## Escherichia coli clinical isolate MS14384: proteome after 2 h in pooled human serum compared with RPMI 1640

After overnight pregrowth in lysogeny broth, cells of E. coli isolate MS14384 were shifted for 2 h at 37 °C into either pooled human serum or RPMI 1640 tissue-culture medium. This tests how a bloodstream pathogen adjusts to serum, which contains complement, nutrients and host metabolites that are not present in the defined medium. Proteins from washed whole cells were measured by SWATH mass spectrometry.

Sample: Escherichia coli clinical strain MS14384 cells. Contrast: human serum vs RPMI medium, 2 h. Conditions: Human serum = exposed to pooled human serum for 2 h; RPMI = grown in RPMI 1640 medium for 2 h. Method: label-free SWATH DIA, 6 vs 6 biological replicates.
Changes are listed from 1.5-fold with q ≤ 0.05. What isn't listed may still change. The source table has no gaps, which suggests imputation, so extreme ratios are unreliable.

Of 1952 proteins compared, 54 were higher and 77 lower in “Human serum” than in “RPMI”.

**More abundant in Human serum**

| gene | accession | name | fold change | same direction in |
| --- | --- | --- | --- | --- |
| envC | P37690 | Murein hydrolase activator EnvC | 69-fold | 6/6 |
| ybiW | P75793 | Probable dehydratase YbiW | 15-fold | 6/6 |
| ulaF | P39306 | L-ribulose-5-phosphate 4-epimerase UlaF | 12-fold | 6/6 |
| fliC | P04949 | Flagellin | 8.9-fold | 6/6 |
| tdcB | P0AGF6 | L-threonine dehydratase catabolic TdcB | 8.4-fold | 6/6 |
| otnK | Q46889 | 3-oxo-tetronate kinase | 8-fold | 6/6 |
| ulaG | P39300 | Probable L-ascorbate-6-phosphate lactonase UlaG | 6.3-fold | 6/6 |
| fsaA | P78055 | Fructose-6-phosphate aldolase 1 | 6.1-fold | 6/6 |
| fliF | P25798 | Flagellar M-ring protein | 5.4-fold | 6/6 |
| argA | P0A6C5 | Amino-acid acetyltransferase | 5-fold | 5/6 |
| gudX | Q46915 | Glucarate dehydratase-related protein | 4.8-fold | 6/6 |
| cspD | P0A968 | Cold shock-like protein CspD | 4.8-fold | 6/6 |
| creB | P08368 | Transcriptional regulatory protein CreB | 4.5-fold | 6/6 |
| artJ | P30860 | ABC transporter arginine-binding protein 1 | 4.4-fold | 6/6 |
| otnI | Q46891 | 2-oxo-tetronate isomerase | 4.4-fold | 6/6 |
| ribA | P0A7I7 | GTP cyclohydrolase-2 | 3.9-fold | 6/6 |
| argI | P04391 | Ornithine carbamoyltransferase subunit I | 3.8-fold | 6/6 |
| tdcG | P42630 | L-serine dehydratase TdcG | 3.7-fold | 6/6 |
| chbG | P37794 | Chitooligosaccharide deacetylase ChbG | 3.6-fold | 6/6 |
| fsaB | P32669 | Fructose-6-phosphate aldolase 2 | 3.3-fold | 6/6 |
| ltnD | Q46888 | L-threonate dehydrogenase | 3.3-fold | 6/6 |
| yfeW | P77619 | Putative D-alanyl-D-alanine carboxypeptidase | 3.2-fold | 6/6 |
| cpxA | P0AE82 | Sensor histidine kinase CpxA | 2.8-fold | 5/6 |
| dhaM | P37349 | PEP-dependent dihydroxyacetone kinase, phosphoryl donor subunit DhaM | 2.8-fold | 6/6 |
| speF | P24169 | Inducible ornithine decarboxylase | 2.7-fold | 6/6 |
| pflD | P32674 | Probable dehydratase PflD | 2.6-fold | 6/6 |
| yqeB | Q46808 | Uncharacterized protein YqeB | 2.6-fold | 6/6 |
| argB | P0A6C8 | Acetylglutamate kinase | 2.6-fold | 6/6 |
| caiD | P31551 | Carnitinyl-CoA dehydratase | 2.6-fold | 6/6 |
| ybiY | P75794 | Putative pyruvate formate-lyase 3-activating enzyme | 2.6-fold | 6/6 |
| uspF | P37903 | Universal stress protein F | 2.2-fold | 6/6 |
| yacL | P0A8E5 | UPF0231 protein YacL | 2.2-fold | 6/6 |
| yebV | P64503 | Uncharacterized protein YebV | 2.2-fold | 6/6 |
| lpxL | P0ACV0 | Lipid A biosynthesis lauroyltransferase | 2.2-fold | 6/6 |
| ydcH | P0ACW6 | Uncharacterized protein YdcH | 2.1-fold | 6/6 |
| raiA | P0AD49 | Ribosome-associated inhibitor A | 2-fold | 6/6 |
| ycgB | P29013 | Uncharacterized protein YcgB | 1.9-fold | 6/6 |
| flgE | P75937 | Flagellar hook protein FlgE | 1.8-fold | 6/6 |
| fucO | P0A9S1 | Lactaldehyde reductase | 1.8-fold | 6/6 |
| narY | P19318 | Respiratory nitrate reductase 2 beta chain | 1.8-fold | 6/6 |
| ptsA | P32670 | Multiphosphoryl transfer protein 2 | 1.8-fold | 6/6 |
| cstA | P15078 | Peptide transporter CstA | 1.7-fold | 6/6 |
| garL | P23522 | 5-keto-4-deoxy-D-glucarate aldolase | 1.7-fold | 6/6 |
| pspA | P0AFM6 | Phage shock protein A | 1.7-fold | 6/6 |
| lpxC | P0A725 | UDP-3-O-acyl-N-acetylglucosamine deacetylase | 1.7-fold | 6/6 |
| fruB | P69811 | Multiphosphoryl transfer protein | 1.7-fold | 6/6 |
| uspG | P39177 | Universal stress protein UP12 | 1.6-fold | 6/6 |
| garR | P0ABQ2 | 2-hydroxy-3-oxopropionate reductase | 1.6-fold | 6/6 |
| hslJ | P52644 | Heat shock protein HslJ | 1.6-fold | 6/6 |
| yeaY | P0AA91 | Uncharacterized lipoprotein YeaY | 1.6-fold | 6/6 |
| nnr | P31806 | Bifunctional NAD(P)H-hydrate repair enzyme Nnr | 1.6-fold | 6/6 |
| rpoS | P13445 | RNA polymerase sigma factor RpoS | 1.5-fold | 6/6 |
| yiaG | P0A9V5 | Uncharacterized HTH-type transcriptional regulator YiaG | 1.5-fold | 6/6 |
| araA | P08202 | L-arabinose isomerase | 1.5-fold | 6/6 |

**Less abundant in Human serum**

| gene | protein id | description | fold change | same direction in |
| --- | --- | --- | --- | --- |
| hcp | P75825 | Hydroxylamine reductase | 11-fold | 6/6 |
| hycB | P0AAK1 | Formate hydrogenlyase subunit 2 | 10-fold | 6/6 |
| hcr | P75824 | NADH oxidoreductase HCR | 9.8-fold | 6/6 |
| yeaR | P64488 | Uncharacterized protein YeaR | 9.2-fold | 6/6 |
| ytfE | P69506 | Iron-sulfur cluster repair protein YtfE | 8.4-fold | 6/6 |
| cecR | P0ACU0 | HTH-type transcriptional dual regulator CecR | 7.8-fold | 6/6 |
| ydfZ | P64463 | Putative selenoprotein YdfZ | 4.4-fold | 6/6 |
| purC | P0A7D7 | Phosphoribosylaminoimidazole-succinocarboxamide synthase | 4.3-fold | 6/6 |
| hmp | P24232 | Flavohemoprotein | 4.1-fold | 6/6 |
| aegA | P37127 | Putative oxidoreductase AegA | 4.1-fold | 6/6 |
| asnA | P00963 | Aspartate--ammonia ligase | 4-fold | 6/6 |
| nirB | P08201 | Nitrite reductase (NADH) large subunit | 3.4-fold | 6/6 |
| ilvC | P05793 | Ketol-acid reductoisomerase (NADP(+)) | 3.2-fold | 6/6 |
| hycE | P16431 | Formate hydrogenlyase subunit 5 | 3-fold | 6/6 |
| purM | P08178 | Phosphoribosylformylglycinamidine cyclo-ligase | 2.9-fold | 6/6 |
| ybcJ | P0AAS7 | Putative RNA-binding protein YbcJ | 2.9-fold | 6/6 |
| purD | P15640 | Phosphoribosylamine--glycine ligase | 2.8-fold | 6/6 |
| purT | P33221 | Formate-dependent phosphoribosylglycinamide formyltransferase | 2.8-fold | 6/6 |
| hypD | P24192 | Hydrogenase maturation factor HypD | 2.7-fold | 6/6 |
| gltD | P09832 | Glutamate synthase [NADPH] small chain | 2.7-fold | 6/6 |
| glnA | P0A9C5 | Glutamine synthetase | 2.7-fold | 6/6 |
| purH | P15639 | Bifunctional purine biosynthesis protein PurH | 2.7-fold | 6/6 |
| hycG | P16433 | Formate hydrogenlyase subunit 7 | 2.6-fold | 6/6 |
| cspE | P0A972 | Cold shock-like protein CspE | 2.5-fold | 6/6 |
| pdxK | P40191 | Pyridoxine/pyridoxal/pyridoxamine kinase | 2.4-fold | 6/6 |
| guaC | P60560 | GMP reductase | 2.4-fold | 6/6 |
| gltB | P09831 | Glutamate synthase [NADPH] large chain | 2.4-fold | 6/6 |
| ilvA | P04968 | L-threonine dehydratase biosynthetic IlvA | 2.4-fold | 6/6 |
| glyA | P0A825 | Serine hydroxymethyltransferase | 2.4-fold | 6/6 |
| hycI | P0AEV9 | Hydrogenase 3 maturation protease | 2.3-fold | 6/6 |
| purL | P15254 | Phosphoribosylformylglycinamidine synthase | 2.3-fold | 6/6 |
| narJ | P0AF26 | Nitrate reductase molybdenum cofactor assembly chaperone NarJ | 2.2-fold | 6/6 |
| cspC | P0A9Y6 | Cold shock-like protein CspC | 2.2-fold | 6/6 |
| chaC | P39163 | Glutathione-specific gamma-glutamylcyclotransferase | 2.1-fold | 6/6 |
| serA | P0A9T0 | D-3-phosphoglycerate dehydrogenase | 2.1-fold | 6/6 |
| feoA | P0AEL3 | Fe(2+) transport protein A | 2-fold | 6/6 |
| purK | P09029 | N5-carboxyaminoimidazole ribonucleotide synthase | 2-fold | 6/6 |
| ilvD | P05791 | Dihydroxy-acid dehydratase | 2-fold | 6/6 |
| cfa | P0A9H7 | Cyclopropane-fatty-acyl-phospholipid synthase | 2-fold | 6/6 |
| ilvG | P0DP90 | Acetolactate synthase isozyme 2 large subunit | 2-fold | 6/6 |
| hypE | P24193 | Carbamoyl dehydratase HypE | 2-fold | 6/6 |
| ftsK | P46889 | DNA translocase FtsK | 2-fold | 6/6 |
| feoB | P33650 | Fe(2+) transporter FeoB | 1.9-fold | 6/6 |
| iscA | P0AAC8 | Iron-binding protein IscA | 1.9-fold | 6/6 |
| hycA | P0AEV4 | Formate hydrogenlyase regulatory protein HycA | 1.9-fold | 6/6 |
| ilvB | P08142 | Acetolactate synthase isozyme 1 large subunit | 1.8-fold | 6/6 |
| purF | P0AG16 | Amidophosphoribosyltransferase | 1.8-fold | 6/6 |
| purA | P0A7D4 | Adenylosuccinate synthetase | 1.8-fold | 6/6 |
| narI | P11350 | Respiratory nitrate reductase 1 gamma chain | 1.8-fold | 6/6 |
| trhP | P76403 | tRNA hydroxylation protein P | 1.8-fold | 6/6 |
| mdaB | P0AEY5 | NADPH:quinone oxidoreductase MdaB | 1.8-fold | 6/6 |
| adhE | P0A9Q7 | Bifunctional aldehyde-alcohol dehydrogenase AdhE | 1.8-fold | 6/6 |
| ilvE | P0AB80 | Branched-chain-amino-acid aminotransferase | 1.8-fold | 6/6 |
| grcA | P68066 | Autonomous glycyl radical cofactor | 1.7-fold | 6/6 |
| tehB | P25397 | Tellurite methyltransferase | 1.7-fold | 6/6 |
| hypB | P0AAN3 | Hydrogenase maturation factor HypB | 1.7-fold | 6/6 |
| proQ | P45577 | RNA chaperone ProQ | 1.7-fold | 6/6 |
| pflB | P09373 | Formate acetyltransferase 1 | 1.7-fold | 6/6 |
| gss | P0AES0 | Bifunctional glutathionylspermidine synthetase/amidase | 1.7-fold | 6/6 |
| panD | P0A790 | Aspartate 1-decarboxylase | 1.7-fold | 6/6 |
| rcnB | P64534 | Nickel/cobalt homeostasis protein RcnB | 1.7-fold | 6/6 |
| asnB | P22106 | Asparagine synthetase B [glutamine-hydrolyzing] | 1.7-fold | 6/6 |
| serC | P23721 | Phosphoserine aminotransferase | 1.7-fold | 6/6 |
| ydiJ | P77748 | D-2-hydroxyglutarate dehydrogenase | 1.6-fold | 6/6 |
| ptsG | P69786 | PTS system glucose-specific EIICB component | 1.6-fold | 6/6 |
| narH | P11349 | Respiratory nitrate reductase 1 beta chain | 1.6-fold | 6/6 |
| glnQ | P10346 | Glutamine transport ATP-binding protein GlnQ | 1.6-fold | 6/6 |
| gpmI | P37689 | 2,3-bisphosphoglycerate-independent phosphoglycerate mutase | 1.6-fold | 6/6 |
| ppc | P00864 | Phosphoenolpyruvate carboxylase | 1.6-fold | 6/6 |
| purE | P0AG18 | N5-carboxyaminoimidazole ribonucleotide mutase | 1.6-fold | 6/6 |
| prs | P0A717 | Ribose-phosphate pyrophosphokinase | 1.6-fold | 6/6 |
| ibaG | P0A9W6 | Acid stress protein IbaG | 1.6-fold | 6/6 |
| uvrY | P0AED5 | Response regulator UvrY | 1.6-fold | 6/6 |
| alaA | P0A959 | Glutamate-pyruvate aminotransferase AlaA | 1.5-fold | 6/6 |
| glnG | P0AFB8 | DNA-binding transcriptional regulator NtrC | 1.5-fold | 6/6 |
| folD | P24186 | Bifunctional protein FolD | 1.5-fold | 6/6 |
| oppD | P76027 | Oligopeptide transport ATP-binding protein OppD | 1.5-fold | 6/6 |

Serum raises flagellar proteins (FliC, FliF) and enzymes for using unusual sugars and sugar acids, such as the L-ascorbate pathway (UlaF, UlaG) and the threonate and tetronate enzymes (LtnD, OtnI, OtnK), together with several arginine biosynthesis enzymes. Formate hydrogenlyase subunits and hydrogenase maturation factors (Hyc, Hyp), the nitric-oxide-response proteins Hcp, Hcr, Hmp and YtfE, and enzymes of purine and branched-chain amino acid synthesis are lower in serum. The very large rise of the murein hydrolase activator EnvC stands out as a single-protein observation.